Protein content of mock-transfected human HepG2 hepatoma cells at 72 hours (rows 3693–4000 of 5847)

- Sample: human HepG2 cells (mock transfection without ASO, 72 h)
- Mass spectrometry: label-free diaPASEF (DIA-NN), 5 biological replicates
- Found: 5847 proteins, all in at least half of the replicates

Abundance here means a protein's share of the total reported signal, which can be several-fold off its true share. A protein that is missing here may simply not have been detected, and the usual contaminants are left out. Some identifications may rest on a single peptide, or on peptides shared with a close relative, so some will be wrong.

Liprin-alpha-1 (PPFIA1): 31 ppm; Queuine tRNA-ribosyltransferase accessory subunit 2 (QTRT2): 31 ppm; Tudor-interacting repair regulator protein (NUDT16L1): 31 ppm; Isopentenyl-diphosphate delta-isomerase 2 (IDI2): 31 ppm; Probable RNA-binding protein 19 (RBM19): 31 ppm; Huntingtin-interacting protein K (HYPK): 31 ppm; Putative GTP-binding protein 6 (GTPBP6): 31 ppm; Syntaxin-18 (STX18): 31 ppm; Putative ATP-dependent RNA helicase DHX57 (DHX57): 31 ppm; Translation factor GUF1, mitochondrial (GUF1): 31 ppm; Integrator complex subunit 13 (INTS13): 31 ppm; Guanine nucleotide-binding protein G(I)/G(S)/G(O) subunit gamma-7 (GNG7): 31 ppm.
Glucose-induced degradation protein 8 homolog (GID8): 31 ppm; Phosphatidate cytidylyltransferase, mitochondrial (TAMM41): 31 ppm; Vacuolar protein sorting-associated protein 26B (VPS26B): 31 ppm; Vacuolar protein sorting-associated protein 33A (VPS33A): 31 ppm; Sodium- and chloride-dependent taurine transporter (SLC6A6): 31 ppm; ATP-binding cassette sub-family B member 6 (ABCB6): 31 ppm; U3 small nucleolar RNA-associated protein 25 homolog (UTP25): 31 ppm; 1-acyl-sn-glycerol-3-phosphate acyltransferase epsilon (AGPAT5): 31 ppm; Metal transporter CNNM3 (CNNM3): 31 ppm; Caspase-7 (CASP7): 31 ppm; DNA-directed RNA polymerase I subunit RPA34 (POLR1G): 31 ppm; La-related protein 7 (LARP7): 31 ppm.
Disco-interacting protein 2 homolog A (DIP2A): 31 ppm; Protein virilizer homolog (VIRMA): 31 ppm; Putative lipid scramblase CLPTM1 (CLPTM1): 31 ppm; Nuclear receptor-binding protein (NRBP1): 31 ppm; Zinc-regulated GTPase metalloprotein activator 1A (ZNG1A): 31 ppm; Cyclin-H (CCNH): 31 ppm; 3-phosphoinositide-dependent protein kinase 1 (PDPK1): 31 ppm; Peptide-N(4)-(N-acetyl-beta-glucosaminyl)asparagine amidase (NGLY1): 31 ppm; TIP41-like protein (TIPRL): 31 ppm; Mesoderm induction early response protein 1 (MIER1): 31 ppm; Serine/threonine-protein kinase PAK 4 (PAK4): 31 ppm; Pogo transposable element with ZNF domain (POGZ): 31 ppm.
Glutathione peroxidase 1 (GPX1): 31 ppm; Ribonuclease P protein subunit p20 (POP7): 31 ppm; EKC/KEOPS complex subunit TPRKB (TPRKB): 31 ppm; Paralemmin-3 (PALM3): 31 ppm; MOB kinase activator 1A (MOB1A): 31 ppm; Pre-mRNA-splicing regulator WTAP (WTAP): 31 ppm; Retinoblastoma-binding protein 5 (RBBP5): 31 ppm; Splicing factor, suppressor of white-apricot homolog (SFSWAP): 30 ppm; Pseudouridine-5'-phosphatase (PUDP): 30 ppm; Cell cycle control protein 50A (TMEM30A): 30 ppm; Gamma-secretase subunit APH-1A (APH1A): 30 ppm; Phosphatidylserine synthase 1 (PTDSS1): 30 ppm.
Lysine-specific demethylase 2A (KDM2A): 30 ppm; ELKS/Rab6-interacting/CAST family member 1 (ERC1): 30 ppm; Porphobilinogen deaminase (HMBS): 30 ppm; Death-inducer obliterator 1 (DIDO1): 30 ppm; Cell surface glycoprotein MUC18 (MCAM): 30 ppm; Keratinocyte-associated transmembrane protein 2 (KCT2): 30 ppm; Activating signal cointegrator 1 complex subunit 1 (ASCC1): 30 ppm; Kinesin-like protein KIF2C (KIF2C): 30 ppm; BRISC and BRCA1-A complex member 2 (BABAM2): 30 ppm; H(+)/Cl(-) exchange transporter 7 (CLCN7): 30 ppm; Wings apart-like protein homolog (WAPL): 30 ppm; Beta-galactoside alpha-2,6-sialyltransferase 1 (ST6GAL1): 30 ppm.
E3 ubiquitin-protein ligase TRIM71 (TRIM71): 30 ppm; Chromatin target of PRMT1 protein (CHTOP): 30 ppm; Alpha-1,6-mannosyl-glycoprotein 2-beta-N-acetylglucosaminyltransferase (MGAT2): 30 ppm; Dol-P-Man:Man(5)GlcNAc(2)-PP-Dol alpha-1,3-mannosyltransferase (ALG3): 30 ppm; Cytochrome c oxidase assembly factor 4 homolog, mitochondrial (COA4): 30 ppm; Coiled-coil domain-containing protein 117 (CCDC117): 30 ppm; Dihydrofolate reductase (DHFR): 30 ppm; Mitochondrial glutamate carrier 1 (SLC25A22): 30 ppm; ATP-dependent RNA helicase DHX33 (DHX33): 30 ppm; Serine/threonine-protein phosphatase 1 regulatory subunit 10 (PPP1R10): 30 ppm; REST corepressor 3 (RCOR3): 30 ppm; Protein HGH1 homolog (HGH1): 30 ppm.
F-box-like/WD repeat-containing protein TBL1XR1 (TBL1XR1): 30 ppm; CWF19-like protein 1 (CWF19L1): 30 ppm; Apoptosis-associated speck-like protein containing a CARD (PYCARD): 30 ppm; Protein transport protein Sec24B (SEC24B): 30 ppm; Zinc finger CCCH domain-containing protein 14 (ZC3H14): 30 ppm; NBAS subunit of NRZ tethering complex (NBAS): 30 ppm; Cyclin-dependent kinases regulatory subunit 1 (CKS1B): 30 ppm; Large ribosomal subunit protein mL51 (MRPL51): 30 ppm; Protein misato homolog 1 (MSTO1): 30 ppm; Elongation factor-like GTPase 1 (EFL1): 30 ppm; Protein FAM107B (FAM107B): 30 ppm; Proteasomal ubiquitin receptor ADRM1 (ADRM1): 30 ppm.
Nitric oxide synthase-interacting protein (NOSIP): 30 ppm; ARF GTPase-activating protein GIT2 (GIT2): 30 ppm; Molybdenum cofactor sulfurase (MOCOS): 30 ppm; Mothers against decapentaplegic homolog 5 (SMAD5): 30 ppm; Galectin-related protein (LGALSL): 30 ppm; Mitochondrial import inner membrane translocase subunit Tim17-B (TIMM17B): 30 ppm; Transcriptional regulator QRICH1 (QRICH1): 30 ppm; Retinol dehydrogenase 10 (RDH10): 30 ppm; Peptidylprolyl isomerase domain and WD repeat-containing protein 1 (PPWD1): 30 ppm; Periodic tryptophan protein 1 homolog (PWP1): 30 ppm; Heme A synthase COX15 (COX15): 30 ppm; Mediator of DNA damage checkpoint protein 1 (MDC1): 30 ppm.
BRO1 domain-containing protein BROX (BROX): 30 ppm; CCR4-NOT transcription complex subunit 9 (CNOT9): 30 ppm; Integrator complex subunit 3 (INTS3): 30 ppm; N-terminal Xaa-Pro-Lys N-methyltransferase 1 (NTMT1): 30 ppm; BET1-like protein (BET1L): 29 ppm; G patch domain-containing protein 4 (GPATCH4): 29 ppm; E3 ubiquitin-protein ligase makorin-2 (MKRN2): 29 ppm; Vesicle transport protein SEC20 (BNIP1): 29 ppm; Threonylcarbamoyladenosine tRNA methylthiotransferase (CDKAL1): 29 ppm; Probable cytosolic iron-sulfur protein assembly protein CIAO1 (CIAO1): 29 ppm; Kinesin-like protein KIF1B (KIF1B): 29 ppm; Gasdermin-D (GSDMD): 29 ppm.
Ras-related protein Rab-8B (RAB8B): 29 ppm; E3 ubiquitin-protein ligase ARIH2 (ARIH2): 29 ppm; Carboxypeptidase E (CPE): 29 ppm; E3 ubiquitin-protein ligase RNF114 (RNF114): 29 ppm; Trimethyllysine dioxygenase, mitochondrial (TMLHE): 29 ppm; RING-type E3 ubiquitin-protein ligase PPIL2 (PPIL2): 29 ppm; SR-related and CTD-associated factor 8 (SCAF8): 29 ppm; Sentrin-specific protease 3 (SENP3): 29 ppm; CCR4-NOT transcription complex subunit 10 (CNOT10): 29 ppm; Transmembrane protein 177 (TMEM177): 29 ppm; Mitochondrial Rho GTPase 1 (RHOT1): 29 ppm; Palmitoyltransferase ZDHHC5 (ZDHHC5): 29 ppm.
Pleckstrin homology-like domain family A member 1 (PHLDA1): 29 ppm; Mitochondrial ribosome-associated GTPase 1 (MTG1): 29 ppm; Translation initiation factor IF-2, mitochondrial (MTIF2): 29 ppm; A-kinase anchor protein 8-like (AKAP8L): 29 ppm; Integrator complex subunit 11 (INTS11): 29 ppm; Deoxyhypusine hydroxylase (DOHH): 29 ppm; Gamma-aminobutyric acid receptor-associated protein-like 2 (GABARAPL2): 29 ppm; Glypican-6 (GPC6): 29 ppm; Iron-sulfur cluster transfer protein NUBPL (NUBPL): 29 ppm; Zinc finger CCHC domain-containing protein 10 (ZCCHC10): 29 ppm; Rhotekin (RTKN): 29 ppm; Flavin-containing monooxygenase 5 (FMO5): 29 ppm.
Phosphoinositide 3-kinase regulatory subunit 4 (PIK3R4): 29 ppm; Cell adhesion molecule 4 (CADM4): 29 ppm; Integrator complex subunit 1 (INTS1): 29 ppm; NHL repeat-containing protein 3 (NHLRC3): 29 ppm; Alpha-globin transcription factor CP2 (TFCP2): 29 ppm; Chromodomain-helicase-DNA-binding protein 2 (CHD2): 29 ppm; Serine/threonine-protein kinase N1 (PKN1): 29 ppm; Ankyrin repeat domain-containing protein SOWAHC (SOWAHC): 29 ppm; AT-rich interactive domain-containing protein 1A (ARID1A): 29 ppm; Synapse-associated protein 1 (SYAP1): 29 ppm; Endoribonuclease Dicer (DICER1): 29 ppm; Vesicle transport through interaction with t-SNAREs homolog 1B (VTI1B): 29 ppm.
Sarcoplasmic/endoplasmic reticulum calcium ATPase 3 (ATP2A3): 29 ppm; Mitochondrial thiamine pyrophosphate carrier (SLC25A19): 29 ppm; 2'-5'-oligoadenylate synthase 3 (OAS3): 29 ppm; Serine/threonine-protein phosphatase 6 regulatory ankyrin repeat subunit A (ANKRD28): 29 ppm; Basement membrane-specific heparan sulfate proteoglycan core protein (HSPG2): 29 ppm; Golgin subfamily A member 1 (GOLGA1): 29 ppm; SPRY domain-containing protein 7 (SPRYD7): 29 ppm; DNA ligase 1 (LIG1): 29 ppm; Cell division cycle protein 16 homolog (CDC16): 29 ppm; ORM1-like protein 1 (ORMDL1): 29 ppm; tRNA (guanine(27)-N(2))-dimethyltransferase (TRMT1L): 29 ppm; Proteasome subunit beta type-8 (PSMB8): 29 ppm.
Presenilin-associated rhomboid-like protein, mitochondrial (PARL): 29 ppm; Proton-coupled zinc antiporter SLC30A9, mitochondrial (SLC30A9): 29 ppm; Sideroflexin-4 (SFXN4): 28 ppm; Tetratricopeptide repeat protein 4 (TTC4): 28 ppm; Probable ribosome biogenesis protein RLP24 (RSL24D1): 28 ppm; Ribosomal RNA processing protein 36 homolog (RRP36): 28 ppm; E3 ubiquitin-protein ligase UBR2 (UBR2): 28 ppm; Protein kinase C iota type (PRKCI): 28 ppm; Small ribosomal subunit protein mS37 (CHCHD1): 28 ppm; Lysosomal phospholipase A and acyltransferase (PLA2G15): 28 ppm; Endoplasmic reticulum protein SC65 (P3H4): 28 ppm; Syntaxin-6 (STX6): 28 ppm.
Small ribosomal subunit protein bS21m (MRPS21): 28 ppm; TGF-beta-activated kinase 1 and MAP3K7-binding protein 1 (TAB1): 28 ppm; Anaphase-promoting complex subunit 1 (ANAPC1): 28 ppm; Charged multivesicular body protein 1b (CHMP1B): 28 ppm; 182 kDa tankyrase-1-binding protein (TNKS1BP1): 28 ppm; Centromere protein F (CENPF): 28 ppm; tRNA wybutosine-synthesizing protein 5 (TYW5): 28 ppm; Ribonuclease P protein subunit p38 (RPP38): 28 ppm; Protein sprouty homolog 4 (SPRY4): 28 ppm; Guanylate kinase (GUK1): 28 ppm; Kinesin-like protein KIF11 (KIF11): 28 ppm; Dual specificity mitogen-activated protein kinase kinase 4 (MAP2K4): 28 ppm.
Dehydrogenase/reductase SDR family member 6 (BDH2): 28 ppm; RUS family member 1 (RUSF1): 28 ppm; Probable tRNA(His) guanylyltransferase (THG1L): 28 ppm; Bromodomain-containing protein 2 (BRD2): 28 ppm; AP-1 complex subunit gamma-like 2 (AP1G2): 28 ppm; Focadhesin (FOCAD): 28 ppm; Fasciculation and elongation protein zeta-2 (FEZ2): 28 ppm; Testis-specific Y-encoded-like protein 1 (TSPYL1): 28 ppm; Spermatogenesis-associated protein 20 (SPATA20): 28 ppm; Serine/threonine-protein kinase PAK 1 (PAK1): 28 ppm; Cytokine-like nuclear factor N-PAC (GLYR1): 28 ppm; Disheveled-associated activator of morphogenesis 1 (DAAM1): 28 ppm.
Rab5 GDP/GTP exchange factor (RABGEF1): 28 ppm; SEC14 domain and spectrin repeat-containing protein 1 (SESTD1): 28 ppm; Torsin-2A (TOR2A): 28 ppm; Glutamine-dependent NAD(+) synthetase (NADSYN1): 28 ppm; Spliceosome-associated protein CWC27 homolog (CWC27): 28 ppm; Intersectin-2 (ITSN2): 28 ppm; GTP cyclohydrolase 1 feedback regulatory protein (GCHFR): 28 ppm; Chaperone Ric-8A (RIC8A): 28 ppm; Insulin receptor (INSR): 28 ppm; Cullin-7 (CUL7): 28 ppm; Inositol 1,4,5-trisphosphate-gated calcium channel ITPR3 (ITPR3): 28 ppm; Transcription initiation factor TFIID subunit 4 (TAF4): 28 ppm.
Selenocysteine-specific elongation factor (EEFSEC): 28 ppm; Conserved oligomeric Golgi complex subunit 1 (COG1): 28 ppm; Protein NipSnap homolog 3A (NIPSNAP3A): 28 ppm; Glucocorticoid receptor (NR3C1): 28 ppm; FUN14 domain-containing protein 2 (FUNDC2): 28 ppm; YTH domain-containing protein 1 (YTHDC1): 28 ppm; Protein strawberry notch homolog 1 (SBNO1): 28 ppm; SURP and G-patch domain-containing protein 1 (SUGP1): 28 ppm; Coiled-coil domain-containing protein 50 (CCDC50): 28 ppm; ATP-binding cassette sub-family D member 2 (ABCD2): 28 ppm; Unconventional myosin-Ie (MYO1E): 28 ppm; Cholinephosphotransferase 1 (CHPT1): 28 ppm.
DET1- and DDB1-associated protein 1 (DDA1): 28 ppm; G patch domain-containing protein 8 (GPATCH8): 27 ppm; Iron-sulfur clusters transporter ABCB7, mitochondrial (ABCB7): 27 ppm; Nuclear cap-binding protein subunit 3 (NCBP3): 27 ppm; POU domain, class 2, transcription factor 1 (POU2F1): 27 ppm; Epidermal growth factor receptor (EGFR): 27 ppm; ASNSD1 upstream open reading frame protein (ASDURF): 27 ppm; RNA N(6)-adenosine-methyltransferase METTL16 (METTL16): 27 ppm; Mitochondrial assembly of ribosomal large subunit protein 1 (MALSU1): 27 ppm; Ribosomal RNA-processing protein 8 (RRP8): 27 ppm; Dolichyl pyrophosphate Glc1Man9GlcNAc2 alpha-1,3-glucosyltransferase (ALG8): 27 ppm; Caspase activity and apoptosis inhibitor 1 (CAAP1): 27 ppm.
DNA-3-methyladenine glycosylase (MPG): 27 ppm; AP2-associated protein kinase 1 (AAK1): 27 ppm; Exocyst complex component 5 (EXOC5): 27 ppm; Translation initiation factor eIF2 assembly protein (CDC123): 27 ppm; Inverted formin-2 (INF2): 27 ppm; Divergent protein kinase domain 2A (DIPK2A): 27 ppm; Protein-S-isoprenylcysteine O-methyltransferase (ICMT): 27 ppm; Phosphatidylserine lipase ABHD16A (ABHD16A): 27 ppm; V-type proton ATPase subunit E 2 (ATP6V1E2): 27 ppm; Dematin (DMTN): 27 ppm; E3 ubiquitin-protein ligase NEDD4-like (NEDD4L): 27 ppm; Oxidation resistance protein 1 (OXR1): 27 ppm.
WD repeat domain phosphoinositide-interacting protein 3 (WDR45B): 27 ppm; Short-chain dehydrogenase/reductase 3 (DHRS3): 27 ppm; Ephexin-1 (NGEF): 27 ppm; RanBP-type and C3HC4-type zinc finger-containing protein 1 (RBCK1): 27 ppm; Protoporphyrinogen oxidase (PPOX): 27 ppm; Transcription termination factor 4, mitochondrial (MTERF4): 27 ppm; Exosome complex component CSL4 (EXOSC1): 27 ppm; Tensin-2 (TNS2): 27 ppm; GRIP and coiled-coil domain-containing protein 2 (GCC2): 27 ppm; Probable ATP-dependent RNA helicase DDX10 (DDX10): 27 ppm; Mitofusin-1 (MFN1): 27 ppm; Alpha-1,2-mannosyltransferase ALG9 (ALG9): 27 ppm.
Ras-related GTP-binding protein B (RRAGB): 27 ppm; Exportin-4 (XPO4): 27 ppm; Serine/threonine-protein kinase MRCK beta (CDC42BPB): 27 ppm; Prolow-density lipoprotein receptor-related protein 1 (LRP1): 27 ppm; NADPH-dependent 3-demethoxyubiquinone 3-hydroxylase, mitochondrial (COQ7): 27 ppm; Receptor-type tyrosine-protein phosphatase kappa (PTPRK): 27 ppm; Chromodomain-helicase-DNA-binding protein 8 (CHD8): 27 ppm; Protein pelota homolog (PELO): 27 ppm; Arginine and glutamate-rich protein 1 (ARGLU1): 27 ppm; PH-interacting protein (PHIP): 27 ppm; Histone-lysine N-methyltransferase SETD1A (SETD1A): 27 ppm; Lysine-specific demethylase 3B (KDM3B): 27 ppm.
Formin-binding protein 1-like (FNBP1L): 27 ppm; Cyclin-dependent kinase inhibitor 1B (CDKN1B): 27 ppm; Volume-regulated anion channel subunit LRRC8E (LRRC8E): 27 ppm; Rho guanine nucleotide exchange factor 10 (ARHGEF10): 27 ppm; Palmdelphin (PALMD): 27 ppm; Sorting nexin-27 (SNX27): 27 ppm; Liprin-beta-1 (PPFIBP1): 27 ppm; Rho-associated protein kinase 1 (ROCK1): 27 ppm; Patatin-like phospholipase domain-containing protein 2 (PNPLA2): 27 ppm; Chromatin modification-related protein MEAF6 (MEAF6): 27 ppm; Nuclear transcription factor Y subunit gamma (NFYC): 27 ppm; DNA-directed RNA polymerase III subunit RPC2 (POLR3B): 27 ppm.
Kinesin-like protein KIFC1 (KIFC1): 27 ppm; Conserved oligomeric Golgi complex subunit 4 (COG4): 27 ppm; Mitochondrial ribosome and complex I assembly factor AltMIEF1 (MIEF1): 27 ppm; Active regulator of SIRT1 (RPS19BP1): 27 ppm; Glycolipid transfer protein (GLTP): 27 ppm; Nucleoporin NUP35 (NUP35): 27 ppm; FH1/FH2 domain-containing protein 1 (FHOD1): 27 ppm; Glycosyltransferase 8 domain-containing protein 1 (GLT8D1): 27 ppm; Myelin expression factor 2 (MYEF2): 27 ppm; Transmembrane protein 87A (TMEM87A): 27 ppm; Phosphatidylinositol 5-phosphate 4-kinase type-2 alpha (PIP4K2A): 27 ppm; Protein DDI1 homolog 1 (DDI1): 27 ppm.
Egl nine homolog 1 (EGLN1): 26 ppm; Endonuclease III-like protein 1 (NTHL1): 26 ppm; YTH domain-containing family protein 1 (YTHDF1): 26 ppm; Deubiquitinase OTUD6B (OTUD6B): 26 ppm; Centrin-2 (CETN2): 26 ppm; DnaJ homolog subfamily B member 4 (DNAJB4): 26 ppm; Heat shock protein HSP 90-alpha A2 (HSP90AA2P): 26 ppm; UBX domain-containing protein 6 (UBXN6): 26 ppm; Kelch-like ECH-associated protein 1 (KEAP1): 26 ppm; RNA-binding protein with multiple splicing (RBPMS): 26 ppm; Plasminogen activator inhibitor 1 (SERPINE1): 26 ppm; Microtubule-associated protein 1S (MAP1S): 26 ppm.
GPI-anchor transamidase (PIGK): 26 ppm; Iron-sulfur cluster assembly enzyme ISCU (ISCU): 26 ppm; Transmembrane protein 11, mitochondrial (TMEM11): 26 ppm; Kinesin-like protein KIF16B (KIF16B): 26 ppm; Rabankyrin-5 (ANKFY1): 26 ppm; Arginine-hydroxylase NDUFAF5, mitochondrial (NDUFAF5): 26 ppm; Mucosa-associated lymphoid tissue lymphoma translocation protein 1 (MALT1): 26 ppm; RCC1-like G exchanging factor-like protein (RCC1L): 26 ppm.